# TERF2 – telomeric repeat binding factor 2 in Sus scrofa [F1S2L2]

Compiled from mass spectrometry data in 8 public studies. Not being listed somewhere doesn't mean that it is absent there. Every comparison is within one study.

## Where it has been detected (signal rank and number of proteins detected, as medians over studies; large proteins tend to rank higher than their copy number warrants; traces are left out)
- granulosa cells: no. 1000 of 4300 (1 study)
- peripheral blood mononuclear cells: no. 1900 of 2800 (1 study)
- pancreas: no. 3300 of 6500 (2 studies, 3200 to 3300)
- cerebral cortex: no. 2800 of 4600 (1 study)
- longissimus dorsi muscle: no. 3200 of 5100 (1 study)
- pancreatic ductal organoids: no. 4400 of 8300 (1 study)
- lung: no. 3900 of 6100 (1 study)

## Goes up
- 6 months vs 0 months old, large-body Lijiang pigs — longissimus dorsi muscle of large-body Lijiang pigs — 1.6× (n=3)